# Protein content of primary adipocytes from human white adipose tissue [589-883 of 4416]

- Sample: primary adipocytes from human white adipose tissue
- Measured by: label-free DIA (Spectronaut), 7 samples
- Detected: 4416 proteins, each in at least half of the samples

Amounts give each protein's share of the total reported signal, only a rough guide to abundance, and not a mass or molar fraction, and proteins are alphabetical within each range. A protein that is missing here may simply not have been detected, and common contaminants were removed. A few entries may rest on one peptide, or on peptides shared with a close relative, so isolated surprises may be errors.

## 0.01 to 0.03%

| gene | protein id |
| --- | --- |
| AAMDC | Q9H7C9 |
| AARS1 | P49588 |
| ABLIM1 | O14639 |
| ACACB | O00763 |
| ACAD9 | Q9H845 |
| ACADL | P28330 |
| ACADSB | P45954 |
| ACSS2 | Q9NR19 |
| ACSS3 | Q9H6R3 |
| ACTA2 | P62736 |
| ACTBL2 | Q562R1 |
| ACTR2 | P61160 |
| AGPAT3 | Q9NRZ7 |
| AGRN | O00468 |
| AHCY | P23526 |
| AIFM1 | O95831 |
| AKR1A1 | P14550 |
| AKR7A2 | O43488 |
| ALDH1A1 | P00352 |
| ALDH1B1 | P30837 |
| ALG11 | Q2TAA5 |
| ANXA4 | P09525 |
| AP2A2 | O94973 |
| APEX1 | P27695 |
| APOA1 | P02647 |
| APOOL | Q6UXV4 |
| APRT | P07741 |
| ARHGAP1 | Q07960 |
| ARL8A | Q96BM9 |
| ARPC2 | O15144 |
| ARPC4 | P59998 |
| ATAD3A | Q9NVI7 |
| ATP5F1D | P30049 |
| ATP5ME | P56385 |
| BANF1 | O75531 |
| BCL2L13 | Q9BXK5 |
| BGN | P21810 |
| BTF3L4 | Q96K17 |
| C8orf82 | Q6P1X6 |
| CA1 | P00915 |
| CA3 | P07451 |
| CACNA2D1 | P54289 |
| CAP1 | Q01518 |
| CAPG | P40121 |
| CAPZA1 | P52907 |
| CAPZB | P47756 |
| CBR1 | P16152 |
| CCT2 | P78371 |
| CD99 | P14209 |
| CDC42 | P60953 |
| CES2 | O00748 |
| CISD1 | Q9NZ45 |
| CLIC1 | O00299 |
| CLTB | P09497 |
| CNP | P09543 |
| CNTNAP1 | P78357 |
| COPB2 | P35606 |
| COPE | O14579 |
| COX7B | P24311 |
| CPSF7 | Q8N684 |
| CRYZ | Q08257 |
| CSAD | Q9Y600 |
| CSE1L | P55060 |
| CTTN | Q14247 |
| DBT | P11182 |
| DDB1 | Q16531 |
| DERL1 | Q9BUN8 |
| DGAT1 | O75907 |
| DHRS1 | Q96LJ7 |
| DHRS7 | Q9Y394 |
| DIAPH2 | O60879 |
| DLD | P09622 |
| DMD | P11532 |
| DNM1L | O00429 |
| DNM2 | P50570 |
| DPM1 | O60762 |
| DPYSL2 | A0A1C7CYX9 |
| DTD2 | Q96FN9 |
| DYNC1LI2 | O43237 |
| DYNC2H1 | Q8NCM8 |
| EEF1B2 | P24534 |
| EHD3 | Q9NZN3 |
| EIF1B | O60739 |
| EIF2S2 | P20042 |
| EIF3C | Q99613 |
| EIF3F | O00303 |
| ENSEMBL:ENSBTAP00000031900 | ENSEMBL:ENSBTAP00000031900 |
| ENSG00000276612 | A0A096LPI6 |
| ENTPD5 | O75356 |
| EPHX2 | P34913 |
| ERP29 | P30040 |
| ERP44 | Q9BS26 |
| ESD | P10768 |
| ETFDH | Q16134 |
| FAM162A | Q96A26 |
| FBN1 | P35555 |
| FKBP1A | P62942 |
| FKBP2 | P26885 |
| FTH1 | P02794 |
| G6PD | P11413 |
| GCLC | P48506 |
| GDI1 | P31150 |
| GET3 | O43681 |
| GFPT1 | Q06210 |
| GNS | P15586 |
| GPD2 | P43304 |
| GPS1 | Q13098 |
| GPT | P24298 |
| GSN | P06396 |
| GSPT1 | P15170 |
| GSTM1 | P09488 |
| GSTO1 | P78417 |
| GYS1 | P13807 |
| H6PD | O95479 |
| HDHD2 | Q9H0R4 |
| HIBCH | Q6NVY1 |
| HINT1 | P49773 |
| HINT2 | Q9BX68 |
| HINT3 | Q9NQE9 |
| HK1 | P19367 |
| HM13 | Q8TCT9 |
| HNRNPA3 | P51991 |
| HNRNPM | P52272 |
| HNRNPU | Q00839 |
| HSD17B10 | Q99714 |
| HSDL2 | Q6YN16 |
| HSPA2 | P54652 |
| HSPA4 | P34932 |
| HSPA4L | O95757 |
| HYOU1 | Q9Y4L1 |
| ILVBL | A1L0T0 |
| IPO5 | O00410 |
| ISOC1 | Q96CN7 |
| ITGB4 | P16144 |
| IVD | P26440 |
| KIF15 | Q9NS87 |
| LAMP1 | P11279 |
| LAMTOR3 | Q9UHA4 |
| LDAH | Q9H6V9 |
| LONP1 | P36776 |
| LSS | P48449 |
| LTA4H | P09960 |
| MAT2A | P31153 |
| MCEE | Q96PE7 |
| ME3 | Q16798 |
| MESD | Q14696 |
| MLEC | Q14165 |
| MMAB | Q96EY8 |
| MMUT | P22033 |
| MPDU1 | O75352 |
| MTARC1 | Q5VT66 |
| MYADM | Q96S97 |
| MYH10 | P35580 |
| MYH14 | Q7Z406 |
| MYL1/MYL3 | P05976 |
| MYL9 | P24844 |
| MYOF | Q9NZM1 |
| NAP1L4 | Q99733 |
| NAPA | P54920 |
| NARS1 | O43776 |
| NDRG1 | Q92597 |
| NDUFA13 | Q9P0J0 |
| NDUFA2 | O43678 |
| NDUFA9 | Q16795 |
| NDUFB3 | O43676 |
| NDUFB7 | P17568 |
| NDUFS2 | O75306 |
| NDUFS8 | O00217 |
| NDUFV2 | P19404 |
| NIPSNAP3A | Q9UFN0 |
| NIT1 | Q86X76 |
| NME2 | P22392 |
| NSFL1C | Q9UNZ2 |
| NUTF2 | P61970 |
| OTUB1 | Q96FW1 |
| PAFAH1B1 | P43034 |
| PALS2 | Q9NZW5 |
| PBXIP1 | Q96AQ6 |
| PCBP2 | Q15366 |
| PCCA | P05165 |
| PCCB | P05166 |
| PCK2 | Q16822 |
| PCMT1 | P22061 |
| PCYT2 | Q99447 |
| PDAP1 | Q13442 |
| PFKL | P17858 |
| PFKP | Q01813 |
| PHLDB1 | Q86UU1 |
| PLGRKT | Q9HBL7 |
| PLPBP | O94903 |
| PNPO | Q9NVS9 |
| POFUT1 | Q9H488 |
| PPA2 | Q9H2U2 |
| PPP1R7 | Q15435 |
| PRDX2 | P32119 |
| PREB | Q9HCU5 |
| PRKCD | Q05655 |
| PSMA3 | P25788 |
| PSMA4 | P25789 |
| PSMA6 | P60900 |
| PSMB2 | P49721 |
| PSMB4 | P28070 |
| PSMB5 | P28074 |
| PSMB7 | Q99436 |
| PSMC6 | P62333 |
| PSMD11 | O00231 |
| PSMD4 | P55036 |
| PSMD5 | Q16401 |
| PTGR1 | Q14914 |
| PTPA | Q15257 |
| PTPN11 | Q06124 |
| PURA | Q00577 |
| PYGM | P11217 |
| RAB21 | Q9UL25 |
| RAB6A | P20340 |
| RABGEF1 | Q9UJ41 |
| RBP4 | P02753 |
| REFSEQ:XP_001252647 | REFSEQ:XP_001252647 |
| RIDA | P52758 |
| RMDN1 | Q96DB5 |
| RPL11 | P62913 |
| RPL15 | P61313 |
| RPL21 | P46778 |
| RPL27A | P46776 |
| RPL4 | P36578 |
| RPL5 | P46777 |
| RPL8 | P62917 |
| RPN2 | P04844 |
| RPS10 | P46783 |
| RPS12 | P25398 |
| RPS15A | P62244 |
| RPS27L | Q71UM5 |
| RPS4X | P62701 |
| RPS6 | P62753 |
| RPS7 | P62081 |
| RPS8 | P62241 |
| S100A11 | P31949 |
| SACM1L | Q9NTJ5 |
| SAMM50 | Q9Y512 |
| SARS1 | P49591 |
| SCCPDH | Q8NBX0 |
| SCD | O00767 |
| SCRN2 | Q96FV2 |
| SDHD | O14521 |
| SEC11A | P67812 |
| SEMA7A | O75326 |
| SEPTIN3 | Q9UH03 |
| SERPINB6 | P35237 |
| SFXN1 | Q9H9B4 |
| SGCB | Q16585 |
| SH3BGRL3 | Q9H299 |
| SLC16A7 | O60669 |
| SLC19A3 | Q9BZV2 |
| SLC25A12 | O75746 |
| SLC27A1 | Q6PCB7 |
| SLC35A4 | L0R6Q1 |
| SNX11 | Q9Y5W9 |
| SORT1 | Q99523 |
| SPR | P35270 |
| SQOR | Q9Y6N5 |
| SRI | P30626 |
| SSR1 | P43307 |
| SSR4 | P51571 |
| SULT1A1 | P50225 |
| SYNCRIP | O60506 |
| TAGLN | Q01995 |
| TAGLN2 | P37802 |
| TCP1 | P17987 |
| TIMM9 | Q9Y5J7 |
| TK2 | O00142 |
| TMED10 | P49755 |
| TMED5 | Q9Y3A6 |
| TMEM109 | Q9BVC6 |
| TMSB10 | P63313 |
| TMX1 | Q9H3N1 |
| TMX3 | Q96JJ7 |
| TNPO1 | Q92973 |
| TOLLIP | Q9H0E2 |
| TPM3 | P06753 |
| TSTD1 | Q8NFU3 |
| TUBA8 | Q9NY65 |
| TXNDC12 | O95881 |
| TXNDC17 | Q9BRA2 |
| TXNL1 | O43396 |
| UBE2L3 | P68036 |
| UBL4A | P11441 |
| USO1 | O60763 |
| USP14 | P54578 |
| VAT1 | Q99536 |
| VDAC3 | Q9Y277 |
| VPS26A | O75436 |
| VPS29 | Q9UBQ0 |
| XRCC5 | P13010 |
| XRCC6 | P12956 |
| YWHAQ | P27348 |